# LOC_Os03g53310 (Emp24/gp25L/p24 family protein, expressed), Oryza sativa

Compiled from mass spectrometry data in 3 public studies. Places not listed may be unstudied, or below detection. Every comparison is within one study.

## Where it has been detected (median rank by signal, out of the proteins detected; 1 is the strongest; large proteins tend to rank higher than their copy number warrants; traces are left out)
• leaf (Oryza sativa with Magnaporthe oryzae)	rank 1000 of 2300 (1 study)
• leaf	rank 1100 of 2200 (2 studies, 860 to 1400)
• shoot (Oryza sativa with Rhizoctonia solani)	rank 2100 of 4300 (1 study)
• shoot	rank 2200 of 4300 (1 study)